Title: Golgin A3 (GOLGA3) in Sus scrofa

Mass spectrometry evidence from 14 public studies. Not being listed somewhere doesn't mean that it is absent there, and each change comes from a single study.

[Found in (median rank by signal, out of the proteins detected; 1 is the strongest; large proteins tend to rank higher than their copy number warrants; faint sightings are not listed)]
* fermented sausage (Sus scrofa with Lactococcus lactis) [#430 of 1900 (1 study)]
* endometrium [#910 of 5100 (1 study)]
* pituitary gland [#2000 of 6400 (1 study)]
* left ventricle [#1800 of 5000 (1 study)]
* pancreas [#2200 of 6500 (2 studies, 1300 to 3100)]
* right ventricle [#2000 of 5000 (1 study)]
* left atrium [#2000 of 5200 (1 study)]
* right atrium [#2100 of 5200 (1 study)]
* anterior pituitary cells [#2400 of 6400 (1 study)]
* granulosa cells [#2200 of 4300 (1 study)]
* caudate nucleus [#2500 of 5100 (1 study)]
* pancreatic ductal organoids [#3500 of 8300 (1 study)]
* cerebral cortex [#2600 of 4600 (1 study)]
* cecum [#2400 of 3500 (1 study)]
* liver [#3600 of 5600 (1 study)]
* lung [#4000 of 6100 (1 study)]

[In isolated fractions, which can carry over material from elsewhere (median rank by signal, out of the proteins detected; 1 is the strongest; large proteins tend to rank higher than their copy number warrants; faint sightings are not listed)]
* seminal plasma, extracellular vesicles [#330 of 1700 (1 study)]

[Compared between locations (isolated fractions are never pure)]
* jejunum vs proximal colon — gastrointestinal mucus of adult pig — 1.5-fold higher (n=3)